== Aup1 (Lipid droplet-regulating VLDL assembly factor AUP1) in Rattus norvegicus ==

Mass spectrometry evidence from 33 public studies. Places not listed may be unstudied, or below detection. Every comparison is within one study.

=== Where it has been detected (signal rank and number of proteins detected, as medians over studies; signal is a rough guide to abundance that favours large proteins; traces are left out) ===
INS-1 832/13 cells; #1100 of 3200 (1 study)
cultured neuronal cells; #1600 of 6300 (1 study)
NR8383 cells; #1700 of 3700 (2 studies, 910 to 2600)
prostate; #1800 of 3900 (1 study)
RCS cells; #1800 of 3400 (1 study)
Sertoli cells; #2000 of 4400 (1 study)
liver; #2000 of 3800 (6 studies, 1600 to 2500)
INS-1E cells; #3300 of 10000 (1 study)
spermatids; #2200 of 4200 (1 study)
R28 cells; #2200 of 4200 (1 study)
spermatocytes; #2300 of 4300 (1 study)
glomerulus; #2800 of 6200 (1 study)
kidney tubules; #2800 of 5900 (1 study)
kidney; #3100 of 7300 (3 studies, 2700 to 3500)
lung; #3200 of 7600 (2 studies, 2900 to 3500)
bone marrow mesenchymal stromal cells; #3500 of 7300 (1 study)
spinal cord; #3400 of 6200 (3 studies, 2600 to 4100)
primitive heart tube; #3800 of 7100 (1 study)
cardiomyocytes; #3500 of 5500 (1 study)
heart primordium; #4000 of 7200 (1 study)
testis; #3700 of 5600 (1 study)
hippocampus; #4500 of 8500 (2 studies, 4000 to 5000)
left atrium; #3800 of 5600 (1 study)
left ventricle; #3800 of 5400 (1 study)
neurointermediate lobe of pituitary; #4800 of 7800 (1 study)
heart; #4600 of 6700 (1 study)

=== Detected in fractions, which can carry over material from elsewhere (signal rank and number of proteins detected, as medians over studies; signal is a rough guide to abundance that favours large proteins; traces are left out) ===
INS-1E cells, membranes; #1500 of 9300 (1 study)
liver, microsomes; #1500 of 5400 (1 study)
L6 myoblasts, membranes; #1900 of 6200 (1 study)

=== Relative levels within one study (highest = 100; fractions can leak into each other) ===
fractions of INS-1E cells: membranes 100, whole 34, nucleus 20

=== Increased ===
bile acid diet (1% w/w, 10 days) vs control diet — colonic epithelial cells isolated from male Wistar Munich rats — 1.3× (n=5)

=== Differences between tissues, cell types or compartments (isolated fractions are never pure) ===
membrane fraction vs total lysate — Rattus norvegicus INS-1E cells — 2.3× higher (n=3)
nucleus vs total lysate — Rattus norvegicus INS-1E cells — 1.8× lower (n=3)